## Left ventricle proteome of old male control C57BL/6JArc mice [1-286 of 5449]

Old male C57BL/6JArc mice, aged 23 months at the start of a ten-week study, were kept as untreated controls alongside animals given a five-drug regimen. At the end of the study the left ventricles were perfused, snap-frozen and powdered. Their proteins were then measured by label-free data-independent mass spectrometry.

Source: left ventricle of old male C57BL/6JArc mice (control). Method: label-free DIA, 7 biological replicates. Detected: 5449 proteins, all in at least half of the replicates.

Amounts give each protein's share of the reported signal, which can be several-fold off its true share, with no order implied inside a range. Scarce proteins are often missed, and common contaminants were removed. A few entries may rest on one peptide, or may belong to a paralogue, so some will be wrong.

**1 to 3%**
Symbol,Description
Acaa2,"3-ketoacyl-CoA thiolase, mitochondrial"
Aco2,"Aconitate hydratase, mitochondrial"
Acta1,"Actin, alpha skeletal muscle"
Atp5f1a,"ATP synthase F(1) complex subunit alpha, mitochondrial"
Atp5f1b,"ATP synthase F(1) complex catalytic subunit beta, mitochondrial"
Ckmt2,"Creatine kinase S-type, mitochondrial"
Cs,"Citrate synthase, mitochondrial"
Mdh1,"Malate dehydrogenase, cytoplasmic"
Mdh2,"Malate dehydrogenase, mitochondrial"
Myh6,Myosin-6
Myl3,Myosin light chain 3
Slc25a4,ADP/ATP translocase 1

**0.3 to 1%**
Gene,Protein name
Acadl,"Long-chain specific acyl-CoA dehydrogenase, mitochondrial"
Acadm,"Medium-chain specific acyl-CoA dehydrogenase, mitochondrial"
Acat1,"Acetyl-CoA acetyltransferase, mitochondrial"
Actn2,Alpha-actinin-2
Aldoa,Fructose-bisphosphate aldolase A
Atp1b1,Sodium/potassium-transporting ATPase subunit beta-1
Atp2a2,Sarcoplasmic/endoplasmic reticulum calcium ATPase 2
Atp5f1c,"ATP synthase F(1) complex subunit gamma, mitochondrial"
Atp5mg,"ATP synthase F(0) complex subunit g, mitochondrial"
Atp5pb,"ATP synthase peripheral stalk subunit b, mitochondrial"
Atp5pd,"ATP synthase peripheral stalk subunit d, mitochondrial"
Atp5po,"ATP synthase peripheral stalk subunit OSCP, mitochondrial"
Ckm,Creatine kinase M-type
Cox4i1,"Cytochrome c oxidase subunit 4 isoform 1, mitochondrial"
Cox5b,"Cytochrome c oxidase subunit 5B, mitochondrial"
Cox6b1,Cytochrome c oxidase subunit 6B1
Cox6c,Cytochrome c oxidase subunit 6C
Cox7a1,"Cytochrome c oxidase subunit 7A1, mitochondrial"
Cryab,Alpha-crystallin B chain
Decr1,"2,4-dienoyl-CoA reductase [(3E)-enoyl-CoA-producing], mitochondrial"
Des,Desmin
Dlat,"Dihydrolipoyllysine-residue acetyltransferase component of pyruvate dehydrogenase complex, mitochondrial"
Dld,"Dihydrolipoyl dehydrogenase, mitochondrial"
Dlst,"Dihydrolipoyllysine-residue succinyltransferase component of 2-oxoglutarate dehydrogenase complex, mitochondrial"
Eef1a2,Elongation factor 1-alpha 2
Eno3,Beta-enolase
Etfa,"Electron transfer flavoprotein subunit alpha, mitochondrial"
Etfb,Electron transfer flavoprotein subunit beta
Etfdh,"Electron transfer flavoprotein-ubiquinone oxidoreductase, mitochondrial"
Fabp3,"Fatty acid-binding protein, heart"
Fabp4,"Fatty acid-binding protein, adipocyte"
Gapdh,Glyceraldehyde-3-phosphate dehydrogenase
Got1,"Aspartate aminotransferase, cytoplasmic"
Got2,"Aspartate aminotransferase, mitochondrial"
H2bc9/H2bc4,Histone H2B type 1-H
Hadh,"Hydroxyacyl-coenzyme A dehydrogenase, mitochondrial"
Hadha,"Trifunctional enzyme subunit alpha, mitochondrial"
Hadhb,"Trifunctional enzyme subunit beta, mitochondrial"
Hba,Hemoglobin subunit alpha
Hbb-b1,Hemoglobin subunit beta-1
Idh2,"Isocitrate dehydrogenase [NADP], mitochondrial"
Idh3a,"Isocitrate dehydrogenase [NAD] subunit alpha, mitochondrial"
Ldb3,LIM domain-binding protein 3
Ldhb,L-lactate dehydrogenase B chain
Mb,Myoglobin
Mtco2,Cytochrome c oxidase subunit 2
Mybpc3,"Myosin-binding protein C, cardiac-type"
Myh3,Myosin-3
Myh4,Myosin-4
Myl2,"Myosin regulatory light chain 2, ventricular/cardiac muscle isoform"
Ndufa4,Cytochrome c oxidase subunit NDUFA4
Ndufs1,"NADH-ubiquinone oxidoreductase 75 kDa subunit, mitochondrial"
Ndufs2,"NADH dehydrogenase [ubiquinone] iron-sulfur protein 2, mitochondrial"
Nipsnap2,Protein NipSnap homolog 2
Ogdh,2-oxoglutarate dehydrogenase complex component E1
Pdha1,"Pyruvate dehydrogenase E1 component subunit alpha, somatic form, mitochondrial"
Pdhb,"Pyruvate dehydrogenase E1 component subunit beta, mitochondrial"
Pgam2,Phosphoglycerate mutase 2
Pkm,Pyruvate kinase PKM
Sdha,"Succinate dehydrogenase [ubiquinone] flavoprotein subunit, mitochondrial"
Slc25a11,Mitochondrial 2-oxoglutarate/malate carrier protein
Slc25a3,Solute carrier family 25 member 3
Sod2,"Superoxide dismutase [Mn], mitochondrial"
Srl,Sarcalumenin
Suclg1,"Succinate--CoA ligase [ADP/GDP-forming] subunit alpha, mitochondrial"
Tnnt2,"Troponin T, cardiac muscle"
Tpm1,Tropomyosin alpha-1 chain
Uqcrc1,"Cytochrome b-c1 complex subunit 1, mitochondrial"
Uqcrc2,"Cytochrome b-c1 complex subunit 2, mitochondrial"
Uqcrfs1,"Cytochrome b-c1 complex subunit Rieske, mitochondrial"
Uqcrq,Cytochrome b-c1 complex subunit 8
Vdac1,Non-selective voltage-gated ion channel VDAC1
Vdac2,Non-selective voltage-gated ion channel VDAC2

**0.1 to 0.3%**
Gene,Protein name
Acads,"Short-chain specific acyl-CoA dehydrogenase, mitochondrial"
Acadvl,"Very long-chain specific acyl-CoA dehydrogenase, mitochondrial"
Acot13,Acyl-coenzyme A thioesterase 13
Acot2,"Acyl-coenzyme A thioesterase 2, mitochondrial"
Acsl1,Long-chain-fatty-acid--CoA ligase 1
Actb/Actg1,"Actin, cytoplasmic 1"
Ak1,Adenylate kinase isoenzyme 1
Akr1b1,Aldo-keto reductase family 1 member B1
Aldh6a1,"Methylmalonate-semialdehyde/malonate-semialdehyde dehydrogenase [acylating], mitochondrial"
Apoa1,Apolipoprotein A-I
Apoo,MICOS complex subunit Mic26
Atp1a1,Sodium/potassium-transporting ATPase subunit alpha-1
Atp5f1e,"ATP synthase F(1) complex subunit epsilon, mitochondrial"
Atp5me,"ATP synthase F(0) complex subunit e, mitochondrial"
Auh,"Methylglutaconyl-CoA hydratase, mitochondrial"
Bcat2,"Branched-chain-amino-acid aminotransferase, mitochondrial"
Bdh1,"D-beta-hydroxybutyrate dehydrogenase, mitochondrial"
Cd36,Platelet glycoprotein 4
Col1a1,Collagen alpha-1(I) chain
Col1a2,Collagen alpha-2(I) chain
Cox5a,"Cytochrome c oxidase subunit 5A, mitochondrial"
Cox7b,"Cytochrome c oxidase subunit 7B, mitochondrial"
Cpt1b,"Carnitine O-palmitoyltransferase 1, muscle isoform"
Cpt2,"Carnitine O-palmitoyltransferase 2, mitochondrial"
Crip2,Cysteine-rich protein 2
Csrp3,Cysteine and glycine-rich protein 3
Cyc1,"Cytochrome c1, heme protein, mitochondrial"
Cycs,"Cytochrome c, somatic"
Ech1,"Delta(3,5)-Delta(2,4)-dienoyl-CoA isomerase, mitochondrial"
Echs1,"Enoyl-CoA hydratase, mitochondrial"
Eci1,"Enoyl-CoA delta isomerase 1, mitochondrial"
Eno1,Alpha-enolase
Fh,"Fumarate hydratase, mitochondrial"
Gatad1,GATA zinc finger domain-containing protein 1
Gatd3,"Glutamine amidotransferase-like class 1 domain-containing protein 3, mitochondrial"
Gpi,Glucose-6-phosphate isomerase
Gstm1,Glutathione S-transferase Mu 1
H1-2,Histone H1.2
H1-4,Histone H1.4
H2ax,Histone H2AX
H3-5/H3-3a,Histone H3.3C
H4c1,Histone H4
Hsd17b10,3-hydroxyacyl-CoA dehydrogenase type-2
Hsp90ab1,Heat shock protein HSP 90-beta
Hspa8,Heat shock cognate 71 kDa protein
Hspa9,"Stress-70 protein, mitochondrial"
Hspb6,Heat shock protein beta-6
Hspd1,"60 kDa heat shock protein, mitochondrial"
Hspe1,"10 kDa heat shock protein, mitochondrial"
Idh3g,"Isocitrate dehydrogenase [NAD] subunit gamma 1, mitochondrial"
Immt,MICOS complex subunit Mic60
Ivd,"Isovaleryl-CoA dehydrogenase, mitochondrial"
Ldha,L-lactate dehydrogenase A chain
Mif,Macrophage migration inhibitory factor
Mpc2,Mitochondrial pyruvate carrier 2
Mtatp8,ATP synthase F(0) complex subunit 8
Myh7,Myosin-7
Myl6,Myosin light polypeptide 6
Myom1,Myomesin-1
Myoz2,Myozenin-2
Ndrg2,Protein NDRG2
Ndufa10,"NADH dehydrogenase [ubiquinone] 1 alpha subcomplex subunit 10, mitochondrial"
Ndufa12,NADH dehydrogenase [ubiquinone] 1 alpha subcomplex subunit 12
Ndufa13,NADH dehydrogenase [ubiquinone] 1 alpha subcomplex subunit 13
Ndufa2,NADH dehydrogenase [ubiquinone] 1 alpha subcomplex subunit 2
Ndufa3,NADH dehydrogenase [ubiquinone] 1 alpha subcomplex subunit 3
Ndufa7,NADH dehydrogenase [ubiquinone] 1 alpha subcomplex subunit 7
Ndufa9,"NADH dehydrogenase [ubiquinone] 1 alpha subcomplex subunit 9, mitochondrial"
Ndufb10,NADH dehydrogenase [ubiquinone] 1 beta subcomplex subunit 10
Ndufb11,"NADH dehydrogenase [ubiquinone] 1 beta subcomplex subunit 11, mitochondrial"
Ndufb3,NADH dehydrogenase [ubiquinone] 1 beta subcomplex subunit 3
Ndufb4,NADH dehydrogenase [ubiquinone] 1 beta subcomplex subunit 4
Ndufb5,"NADH dehydrogenase [ubiquinone] 1 beta subcomplex subunit 5, mitochondrial"
Ndufb6,NADH dehydrogenase [ubiquinone] 1 beta subcomplex subunit 6
Ndufb7,NADH dehydrogenase [ubiquinone] 1 beta subcomplex subunit 7
Ndufb8,"NADH dehydrogenase [ubiquinone] 1 beta subcomplex subunit 8, mitochondrial"
Ndufc2,NADH dehydrogenase [ubiquinone] 1 subunit C2
Ndufs3,"NADH dehydrogenase [ubiquinone] iron-sulfur protein 3, mitochondrial"
Ndufs4,"NADH dehydrogenase [ubiquinone] iron-sulfur protein 4, mitochondrial"
Ndufs7,"NADH dehydrogenase [ubiquinone] iron-sulfur protein 7, mitochondrial"
Ndufs8,"NADH dehydrogenase [ubiquinone] iron-sulfur protein 8, mitochondrial"
Ndufv1,"NADH dehydrogenase [ubiquinone] flavoprotein 1, mitochondrial"
Ndufv2,"NADH dehydrogenase [ubiquinone] flavoprotein 2, mitochondrial"
Nme2,Nucleoside diphosphate kinase B
Oxct1,"Succinyl-CoA:3-ketoacid coenzyme A transferase 1, mitochondrial"
Pdlim5,PDZ and LIM domain protein 5
Pebp1,Phosphatidylethanolamine-binding protein 1
Pgk1,Phosphoglycerate kinase 1
Pln,Phospholamban
Ppia,Peptidyl-prolyl cis-trans isomerase A
Prdx1,Peroxiredoxin-1
Prdx2,Peroxiredoxin-2
Prdx3,"Thioredoxin-dependent peroxide reductase, mitochondrial"
Prdx5,"Peroxiredoxin-5, mitochondrial"
Pygm,"Glycogen phosphorylase, muscle form"
Rps27a,Ubiquitin-ribosomal protein eS31 fusion protein
Sdhb,"Succinate dehydrogenase [ubiquinone] iron-sulfur subunit, mitochondrial"
Sepsecs,O-phosphoseryl-tRNA(Sec) selenium transferase
Serpina1d,Alpha-1-antitrypsin 1-4
Slc25a12,"Electrogenic aspartate/glutamate antiporter SLC25A12, mitochondrial"
Slc25a20,Mitochondrial carnitine/acylcarnitine carrier protein
Slc25a5,ADP/ATP translocase 2
Sod1,Superoxide dismutase [Cu-Zn]
Sucla2,"Succinate--CoA ligase [ADP-forming] subunit beta, mitochondrial"
Tf,Serotransferrin
Tnnc1,"Troponin C, slow skeletal and cardiac muscles"
Tnni3,"Troponin I, cardiac muscle"
Tpi1,Triosephosphate isomerase
Trap1,"Heat shock protein 75 kDa, mitochondrial"
Ttn,Titin
Tuba4a,Tubulin alpha-4A chain
Tubb4b,Tubulin beta-4B chain
Tufm,"Elongation factor Tu, mitochondrial"
Uqcr10,Cytochrome b-c1 complex subunit 9
Uqcrb,Cytochrome b-c1 complex subunit 7
Vdac3,Non-selective voltage-gated ion channel VDAC3

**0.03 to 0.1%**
Gene name,Description
Abcb6,ATP-binding cassette sub-family B member 6
Acad10,Acyl-CoA dehydrogenase family member 10
Acss1,"Acetyl-coenzyme A synthetase 2-like, mitochondrial"
Adprhl1,Inactive ADP-ribosyltransferase ARH2
Aifm1,"Apoptosis-inducing factor 1, mitochondrial"
Aldh2,"Aldehyde dehydrogenase, mitochondrial"
Aldh4a1,"Delta-1-pyrroline-5-carboxylate dehydrogenase, mitochondrial"
Arhgdia,Rho GDP-dissociation inhibitor 1
Asb6,Ankyrin repeat and SOCS box protein 6
Atp5mc1,"ATP synthase F(0) complex subunit C1, mitochondrial"
Atp5mf,"ATP synthase F(0) complex subunit f, mitochondrial"
Bsg,Basigin
Casq2,Calsequestrin-2
Cavin1,Caveolae-associated protein 1
Ces1d,Carboxylesterase 1D
Cfl2,Cofilin-2
Chchd3,MICOS complex subunit Mic19
Cilk1,Serine/threonine-protein kinase ICK
Cisd1,CDGSH iron-sulfur domain-containing protein 1
Col4a2,Collagen alpha-2(IV) chain
Col6a1,Collagen alpha-1(VI) chain
Coq8a,"Atypical kinase COQ8A, mitochondrial"
Coq9,"Ubiquinone biosynthesis protein COQ9, mitochondrial"
Cox6a2,"Cytochrome c oxidase subunit 6A2, mitochondrial"
Crat,Carnitine O-acetyltransferase
Ctsd,Cathepsin D
Ddt,D-dopachrome decarboxylase
Eef2,Elongation factor 2
Ephx2,Bifunctional epoxide hydrolase 2
Fhl2,Four and a half LIM domains protein 2
Fth1,Ferritin heavy chain
Gsta4,Glutathione S-transferase A4
Gstk1,Glutathione S-transferase kappa 1
Gstm2,Glutathione S-transferase Mu 2
Gstp1,Glutathione S-transferase P 1
H1-0,Histone H1.0
Hibadh,"3-hydroxyisobutyrate dehydrogenase, mitochondrial"
Hint1,Adenosine 5'-monophosphoramidase HINT1
Hnrnpa2b1,Heterogeneous nuclear ribonucleoproteins A2/B1
Hpx,Hemopexin
Hspa5,Endoplasmic reticulum chaperone BiP
Hspb1,Heat shock protein beta-1
Macrod1,ADP-ribose glycohydrolase MACROD1
Mpc1,Mitochondrial pyruvate carrier 1
Mtfp1,Mitochondrial fission process protein 1
Mtnd4,NADH-ubiquinone oxidoreductase chain 4
Ndufa5,NADH dehydrogenase [ubiquinone] 1 alpha subcomplex subunit 5
Ndufa6,NADH dehydrogenase [ubiquinone] 1 alpha subcomplex subunit 6
Ndufa8,NADH dehydrogenase [ubiquinone] 1 alpha subcomplex subunit 8
Ndufb1,NADH dehydrogenase [ubiquinone] 1 beta subcomplex subunit 1
Ndufb2,"NADH dehydrogenase [ubiquinone] 1 beta subcomplex subunit 2, mitochondrial"
Ndufb9,NADH dehydrogenase [ubiquinone] 1 beta subcomplex subunit 9
Ndufs5,NADH dehydrogenase [ubiquinone] iron-sulfur protein 5
Ndufs6,"NADH dehydrogenase [ubiquinone] iron-sulfur protein 6, mitochondrial"
Ndufv3,"NADH dehydrogenase [ubiquinone] flavoprotein 3, mitochondrial"
Nebl,LIM zinc-binding domain-containing Nebulette
Oat,"Ornithine aminotransferase, mitochondrial"
Obscn,Obscurin
Park7,Parkinson disease protein 7 homolog
Pcca,"Propionyl-CoA carboxylase alpha chain, mitochondrial"
Pdhx,"Pyruvate dehydrogenase protein X component, mitochondrial"
Pfkm,"ATP-dependent 6-phosphofructokinase, muscle type"
Pgm1,Phosphoglucomutase-1
Phb1,Prohibitin 1
Phb2,Prohibitin-2
Ppif,"Peptidyl-prolyl cis-trans isomerase F, mitochondrial"
Prdx4,Peroxiredoxin-4
Prdx6,Peroxiredoxin-6
Pygb,"Glycogen phosphorylase, brain form"
Rab10,Ras-related protein Rab-10
Rab15,Ras-related protein Rab-15
Rnaseh2a,Ribonuclease H2 subunit A
Samm50,Sorting and assembly machinery component 50 homolog
Sdhc,"Succinate dehydrogenase cytochrome b560 subunit, mitochondrial"
Selenbp1,Methanethiol oxidase
Smyd1,Histone-lysine N-methyltransferase Smyd1
Tgm2,Protein-glutamine gamma-glutamyltransferase 2
Ttr,Transthyretin
Txn,Thioredoxin
Vcl,Vinculin
Vim,Vimentin
Vwa8,von Willebrand factor A domain-containing protein 8
Ywhae,14-3-3 protein epsilon
Ywhag,14-3-3 protein gamma
Ywhaz,14-3-3 protein zeta/delta

Cardiac myosin, myosin light chains, troponin T and SERCA2 (Atp2a2) rank among the most abundant proteins. Alongside them are the mitochondrial machinery for oxidative phosphorylation and beta-oxidation. Adipocyte fatty acid-binding protein (Fabp4) ranks high, which may reflect cardiac endothelium or epicardial fat, and haemoglobin indicates residual blood.